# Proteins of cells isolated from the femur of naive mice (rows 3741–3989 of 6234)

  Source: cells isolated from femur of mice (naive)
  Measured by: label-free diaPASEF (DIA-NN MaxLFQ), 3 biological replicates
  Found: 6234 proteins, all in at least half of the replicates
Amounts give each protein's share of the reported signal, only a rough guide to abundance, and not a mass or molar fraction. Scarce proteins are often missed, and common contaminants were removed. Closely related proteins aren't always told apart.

Cartilage oligomeric matrix protein (Comp): 28 ppm; Metabotropic glutamate receptor 5 (Grm5): 28 ppm, found in 2 of 3; tRNA pseudouridine synthase Pus10 (Pus10): 28 ppm; Glutathione S-transferase P 1 (Gstp1): 28 ppm; Anaphase-promoting complex subunit 5 (Anapc5): 28 ppm; Sialidase-1 (Neu1): 28 ppm; Ribosomal oxygenase 1 (Riox1): 28 ppm; Phosphatidylinositol 5-phosphate 4-kinase type-2 beta (Pip4k2b): 28 ppm; Adipose-secreted signaling protein (Adissp): 28 ppm; Cyclin-T1 (Ccnt1): 28 ppm; Peroxisomal targeting signal 1 receptor (Pex5): 28 ppm; Ubiquitin carboxyl-terminal hydrolase 10 (Usp10): 28 ppm; MKI67 FHA domain-interacting nucleolar phosphoprotein (Nifk): 28 ppm; POC1 centriolar protein homolog B (Poc1b): 28 ppm.
Leucine-rich repeat-containing protein 40 (Lrrc40): 28 ppm; Mitochondrial import receptor subunit TOM22 homolog (Tomm22): 28 ppm; Putative ATP-dependent RNA helicase DHX57 (Dhx57): 28 ppm, found in 2 of 3; Pituitary tumor-transforming gene 1 protein-interacting protein (Pttg1ip): 28 ppm; Plasminogen receptor (KT) (Plgrkt): 28 ppm; Caveolae-associated protein 2 (Cavin2): 28 ppm; Lysosomal-trafficking regulator (Lyst): 28 ppm; WD repeat-containing protein 55 (Wdr55): 28 ppm; Protein strawberry notch homolog 1 (Sbno1): 28 ppm, found in 2 of 3; Complement component C7 (C7): 28 ppm; Probable phospholipid-transporting ATPase IIA (Atp9a): 28 ppm, found in 2 of 3; Plexin-B2 (Plxnb2): 28 ppm; Cingulin-like protein 1 (Cgnl1): 28 ppm; Phosphorylated adapter RNA export protein (Phax): 28 ppm.
Kinase non-catalytic C-lobe domain-containing protein 1 (Kndc1): 28 ppm, found in 2 of 3; Activating signal cointegrator 1 complex subunit 2 (Ascc2): 28 ppm; Integrin alpha-V (Itgav): 28 ppm; PDZ domain-containing protein GIPC1 (Gipc1): 28 ppm; Large ribosomal subunit protein uL15m (Mrpl15): 28 ppm; Golgin subfamily A member 3 (Golga3): 28 ppm; DIS3-like exonuclease 2 (Dis3l2): 28 ppm; Pleckstrin homology domain-containing family A member 2 (Plekha2): 28 ppm; Pre-mRNA-splicing factor 18 (Prpf18): 28 ppm; N-acetylglucosaminyldiphosphodolichol N-acetylglucosaminyltransferase (Glt28d2): 28 ppm; TRIO and F-actin-binding protein (Triobp): 28 ppm; Damage-control phosphatase ARMT1 (Armt1): 28 ppm; RIKEN cDNA 4930512M02 gene (4930512M02Rik): 28 ppm; U3 small nucleolar RNA-associated protein 25 homolog (Utp25): 28 ppm.
Large ribosomal subunit protein eL29 (Rpl29): 28 ppm; UDP-glucuronosyltransferase 1A7 (Ugt1a7): 28 ppm; Aldehyde dehydrogenase family 3 member B2 (Aldh3b2/Aldh3b1): 28 ppm; Mitochondrial inner membrane protein OXA1L (Oxa1l): 28 ppm; Nuclear inhibitor of protein phosphatase 1 (Ppp1r8): 28 ppm; MMS19 nucleotide excision repair protein homolog (Mms19): 28 ppm; Quinone oxidoreductase-like protein 1 (Cryzl1): 28 ppm; Ras/Rap GTPase-activating protein SynGAP (Syngap1): 28 ppm, found in 2 of 3; Diacylglycerol lipase-beta (Daglb): 28 ppm; TBC1 domain family member 1 (Tbc1d1): 28 ppm; Chaperone Ric-8A (Ric8a): 28 ppm; Protein disulfide-isomerase A5 (Pdia5): 28 ppm; Telomeric repeat-binding factor 2 (Terf2): 27 ppm; Kinetochore-associated protein 1 (Kntc1): 27 ppm.
DNA-directed RNA polymerase II subunit RPB11 (Polr2j): 27 ppm; Tumor necrosis factor receptor type 1-associated DEATH domain protein (Tradd): 27 ppm; Ubiquinone biosynthesis monooxygenase COQ6, mitochondrial (Coq6): 27 ppm; Interleukin-1 receptor-associated kinase 4 (Irak4): 27 ppm; Testis-expressed protein 10 (Tex10): 27 ppm; Mitochondrial import inner membrane translocase subunit TIM16 (Pam16): 27 ppm; Phosphatidylinositol 3,4,5-trisphosphate-dependent Rac exchanger 1 protein (Prex1): 27 ppm; Erlin-2 (Erlin2): 27 ppm; E3 ubiquitin-protein ligase makorin-1 (Mkrn1): 27 ppm; Retinoblastoma-binding protein 5 (Rbbp5): 27 ppm; E3 ubiquitin-protein ligase pellino homolog 1 (Peli1): 27 ppm; Serine-protein kinase ATM (Atm): 27 ppm; Protein lin-9 homolog (Lin9): 27 ppm; FAD synthase (Flad1): 27 ppm.
tRNA-dihydrouridine(47) synthase [NAD(P)(+)]-like (Dus3l): 27 ppm; NFX1-type zinc finger-containing protein 1 (Znfx1): 27 ppm; X-ray repair cross-complementing protein 6 (Xrcc6): 27 ppm; BAG family molecular chaperone regulator 1 (Bag1): 27 ppm; Methylmalonyl-CoA epimerase, mitochondrial (Mcee): 27 ppm; A-kinase anchor protein 9 (Akap9): 27 ppm; Mitogen-activated protein kinase 9 (Mapk9): 27 ppm; Developmentally-regulated GTP-binding protein 2 (Drg2): 27 ppm; Nucleoporin SEH1 (Seh1l): 27 ppm; Coagulation factor XIII B chain (F13b): 27 ppm; MICOS complex subunit Mic27 (Apool): 27 ppm; Mucosa-associated lymphoid tissue lymphoma translocation protein 1 homolog (Malt1): 27 ppm; Histone-lysine N-methyltransferase NSD3 (Nsd3): 27 ppm; Transcription factor SOX-6 (Sox6): 27 ppm.
Calcium/calmodulin-dependent protein kinase type II subunit delta (Camk2d): 27 ppm; Vitronectin (Vtn): 27 ppm; Focal adhesion kinase 1 (Ptk2): 27 ppm; Guanine nucleotide exchange factor VAV3 (Vav3): 27 ppm; NEDD8-conjugating enzyme UBE2F (Ube2f): 27 ppm; Nibrin (Nbn): 27 ppm; Testin (Tes): 27 ppm; Ceramide transfer protein (Cert1): 27 ppm; Protein LSM12 (Lsm12): 27 ppm; DNA-directed RNA polymerases I, II, and III subunit RPABC1 (Polr2e): 27 ppm; RNA helicase (Ddx43): 27 ppm; ATP-dependent RNA helicase DDX18 (Ddx18): 27 ppm; Insulin receptor substrate 1 (Irs1): 27 ppm; Protein transport protein Sec61 subunit alpha isoform 1 (Sec61a1): 27 ppm.
THO complex subunit 2 (Thoc2): 27 ppm; Casein kinase I isoform alpha (Csnk1a1): 27 ppm; Ubiquitin carboxyl-terminal hydrolase 19 (Usp19): 27 ppm; Large ribosomal subunit protein uL1m (Mrpl1): 27 ppm; COMM domain-containing protein 4 (Commd4): 27 ppm; Conserved oligomeric Golgi complex subunit 6 (Cog6): 27 ppm; WD repeat domain 36 (Wdr36): 27 ppm; DNA-directed RNA polymerases I, II, and III subunit RPABC5 (Polr2l): 27 ppm; Nucleolar protein 14 (Nop14): 27 ppm; Nitric oxide synthase-interacting protein (Nosip): 27 ppm; Arf-GAP domain and FG repeat-containing protein 1 (Agfg1): 27 ppm; Transcription factor EB (Tfeb): 27 ppm; Calponin-3 (Cnn3): 27 ppm; SUZ RNA-binding domain-containing (Szrd1): 27 ppm.
TATA element modulatory factor (Tmf1): 27 ppm; T-complex protein 1 subunit zeta-2 (Cct6b): 27 ppm; Girdin (Ccdc88a): 27 ppm; Translation initiation factor eIF2B subunit epsilon (Eif2b5): 27 ppm; Eukaryotic translation initiation factor 4E-binding protein 2 (Eif4ebp2): 27 ppm; Small COPII coat GTPase SAR1A (Sar1a): 27 ppm; GDP-fucose protein O-fucosyltransferase 1 (Pofut1): 27 ppm; E3 ubiquitin/ISG15 ligase TRIM25 (Trim25): 27 ppm; 2-aminoethanethiol dioxygenase (Ado): 27 ppm; Pentatricopeptide repeat-containing protein 1, mitochondrial (Ptcd1): 27 ppm; ArfGAP with dual PH domains 1 (Adap1): 27 ppm; Bromodomain adjacent to zinc finger domain protein 2B (Baz2b): 27 ppm; Pre-mRNA-processing factor 40 homolog B (Prpf40b/Prpf40a): 27 ppm; Pantetheinase (Vnn1): 27 ppm.
tRNA (guanine(37)-N(1))-methyltransferase (Trmt5): 27 ppm; RNA-binding protein 28 (Rbm28): 27 ppm; Proline-rich AKT1 substrate 1 (Akt1s1): 27 ppm; Arf-GAP with GTPase, ANK repeat and PH domain-containing protein 2 (Agap2): 27 ppm; Kinase suppressor of Ras 2 (Ksr2): 27 ppm; Protein O-glucosyltransferase 1 (Poglut1): 27 ppm; RNA polymerase-associated protein LEO1 (Leo1): 27 ppm; Zinc finger protein 143 (Znf143): 27 ppm; Sterol-4-alpha-carboxylate 3-dehydrogenase, decarboxylating (Nsdhl): 27 ppm; Derlin-1 (Derl1): 27 ppm; Mediator of RNA polymerase II transcription subunit 12 (Med12): 27 ppm; Metaxin-1 (Mtx1): 27 ppm; Elongator complex protein 2 (Elp2): 27 ppm; Chromatin assembly factor 1 subunit A (Chaf1a): 27 ppm.
Guanine nucleotide-binding protein-like 3-like protein (Gnl3l): 27 ppm; ADP-ribosyl cyclase/cyclic ADP-ribose hydrolase 2 (Bst1): 27 ppm; B-cell antigen receptor complex-associated protein beta chain (Cd79b): 27 ppm; HCLS1-binding protein 3 (Hs1bp3): 27 ppm; DDB1- and CUL4-associated factor 5 (Dcaf5): 27 ppm; Ethanolamine-phosphate cytidylyltransferase (Pcyt2): 26 ppm; Unconventional myosin-Ie (Myo1e): 26 ppm; Zinc finger C3HC-type protein 1 (Zc3hc1): 26 ppm; Histone lysine demethylase PHF8 (Phf8): 26 ppm, found in 2 of 3; Transmembrane 7 superfamily member 3 (Tm7sf3): 26 ppm; Ubiquitin carboxyl-terminal hydrolase 13 (Usp13): 26 ppm, found in 2 of 3; RalBP1-associated Eps domain-containing protein 1 (Reps1): 26 ppm; G patch domain-containing protein 11 (Gpatch11): 26 ppm; SUN domain-containing protein 1 (Sun1): 26 ppm.
TOX high mobility group box family member 4 (Tox4): 26 ppm; Centrosomal protein of 170 kDa (Cep170): 26 ppm; Protein CTLA-2-alpha (Ctla2a): 26 ppm; Large ribosomal subunit protein bL9m (Mrpl9): 26 ppm; Lariat debranching enzyme (Dbr1): 26 ppm; Transcriptional regulator ATRX (Atrx): 26 ppm; Protein phosphatase 1 regulatory subunit 12C (Ppp1r12c): 26 ppm; Serine/threonine-protein kinase Nek9 (Nek9): 26 ppm; Ubiquitin-associated protein 1 (Ubap1): 26 ppm; Integrin alpha-1 (Itga1): 26 ppm; Coiled-coil domain-containing protein 12 (Ccdc12): 26 ppm; Iron-sulfur clusters transporter ABCB7, mitochondrial (Abcb7): 26 ppm; Zinc finger and BTB domain-containing protein 7A (Zbtb7a): 26 ppm; Peptidyl-prolyl cis-trans isomerase-like 4 (Ppil4): 26 ppm.
XK-related protein 7 (Xkr7): 26 ppm, found in 2 of 3; Protein FAM114A2 (Fam114a2): 26 ppm; Aftiphilin (Aftph): 26 ppm; General transcription factor 3C polypeptide 1 (Gtf3c1): 26 ppm; A-kinase anchor protein 10, mitochondrial (Akap10): 26 ppm; Basement membrane-specific heparan sulfate proteoglycan core protein (Hspg2): 26 ppm; THAP domain-containing protein 11 (Thap11): 26 ppm; Phospholipid scramblase 4 (Plscr4): 26 ppm, found in 2 of 3; Uncharacterized protein C1orf50 homolog (Q5EBG8): 26 ppm; Acyl-coenzyme A thioesterase 2, mitochondrial (Acot2): 26 ppm; Tubulin beta-2B chain (Tubb2b): 26 ppm, found in 2 of 3; NAD(P)H dehydrogenase [quinone] 1 (Nqo1): 26 ppm; Methyl-CpG-binding protein 2 (Mecp2): 26 ppm; Ubiquitin-like modifier-activating enzyme 5 (Uba5): 26 ppm.
BET1-like protein (Bet1l): 26 ppm; Multiple myeloma tumor-associated protein 2 homolog (Mmtag2): 26 ppm; Splicing factor 3B subunit 4 (Sf3b4): 26 ppm; WD repeat- and FYVE domain-containing protein 4 (Wdfy4): 26 ppm; Tuberin (Tsc2): 26 ppm; E3 ubiquitin-protein ligase AMFR (Amfr): 26 ppm; Exocyst complex component 6 (Exoc6): 26 ppm; Integrin alpha-2 (Itga2): 26 ppm; Aflatoxin B1 aldehyde reductase member 2 (Akr7a2): 26 ppm; Immunity-related GTPase family Q protein (Irgq): 26 ppm; Methyl-CpG-binding domain protein 3 (Mbd3): 26 ppm; Serine/threonine-protein phosphatase 4 regulatory subunit 3A (Ppp4r3a): 26 ppm; Microtubule-associated protein 1S (Map1s): 26 ppm; Prostaglandin reductase-3 (Ptgr3): 26 ppm.
Serine/threonine-protein phosphatase 2A catalytic subunit alpha isoform (Ppp2ca): 26 ppm; Pescadillo homolog (Pes1): 26 ppm; U4/U6.U5 small nuclear ribonucleoprotein 27 kDa protein (Snrnp27): 26 ppm; DNA primase large subunit (Prim2): 26 ppm; Ankyrin repeat and SAM domain-containing protein 1A (Anks1a): 26 ppm; Tripartite motif-containing protein 10 (Trim10): 26 ppm; Centromere protein K (Cenpk): 26 ppm; Centrosome-associated protein CEP250 (Cep250): 26 ppm; B-cell receptor CD22 (Cd22): 26 ppm; RNA-binding protein 5 (Rbm5): 26 ppm; 6-phosphofructo-2-kinase (Pfkfb3): 26 ppm; Cysteine protease ATG4B (Atg4b): 26 ppm; Cleavage stimulation factor subunit 3 (Cstf3): 26 ppm; GRB2-related adaptor protein 2 (Grap2): 26 ppm.
Signal transducer and activator of transcription 5B (Stat5b): 26 ppm; Carboxypeptidase D (Cpd): 26 ppm; Inositol 1,4,5-triphosphate receptor associated 2 (Irag2): 26 ppm; Vacuolar protein sorting-associated protein 11 homolog (Vps11): 26 ppm; Pyrroline-5-carboxylate reductase 2 (Pycr2): 26 ppm; FUN14 domain-containing protein 2 (Fundc2): 26 ppm; Peptidyl-prolyl cis-trans isomerase FKBP8 (Fkbp8): 26 ppm; PiggyBac transposable element-derived 1 (Pgbd1): 26 ppm, found in 2 of 3; Apolipoprotein A-IV (Apoa4): 26 ppm; MORF4 family-associated protein 1 (Mrfap1): 26 ppm; Trafficking protein particle complex subunit 12 (Trappc12): 26 ppm; tRNA (guanine(10)-N(2))-methyltransferase TRMT11 (Trmt11): 26 ppm; Solute carrier family 12 member 9 (Slc12a9): 26 ppm; Histone-lysine N-methyltransferase SUV39H1 (Suv39h1): 26 ppm.
Probable RNA-binding protein EIF1AD (Eif1ad): 26 ppm; Condensin-2 complex subunit D3 (Ncapd3): 26 ppm; N-acylneuraminate cytidylyltransferase (Cmas): 26 ppm; Immunoglobulin superfamily member 2 (Cd101): 26 ppm; Monocarboxylate transporter 10 (Slc16a10): 26 ppm; Unconventional myosin-XVI (Myo16): 26 ppm; Kelch-like ECH-associated protein 1 (Keap1): 26 ppm; Importin-4 (Ipo4): 26 ppm; Mediator of RNA polymerase II transcription subunit 4 (Med4): 26 ppm; Protein kish-A (Tmem167a): 26 ppm; Cyclin-dependent kinase 13 (Cdk13): 26 ppm; TBC1 domain family member 2B (Tbc1d2b): 26 ppm; Interferon-inducible double-stranded RNA-dependent protein kinase activator A (Prkra): 26 ppm; RNA-binding protein 33 (Rbm33): 26 ppm.
Rab-interacting lysosomal protein (Rilp): 26 ppm; Activating transcription factor 7-interacting protein 1 (Atf7ip): 26 ppm; Leucine-rich melanocyte differentiation-associated protein (Lrmda): 25 ppm; Importin subunit alpha-5 (Kpna1): 25 ppm; ATP-binding cassette sub-family C member 3 (Abcc3): 25 ppm; Large ribosomal subunit protein uL11m (Mrpl11): 25 ppm; Ataxin-2 (Atxn2): 25 ppm; Sorbin and SH3 domain-containing protein 1 (Sorbs1): 25 ppm; Threonine--tRNA ligase 2, cytoplasmic (Tars3): 25 ppm; Rab5 GDP/GTP exchange factor (Rabgef1): 25 ppm; S-phase kinase-associated protein 2 (Skp2): 25 ppm.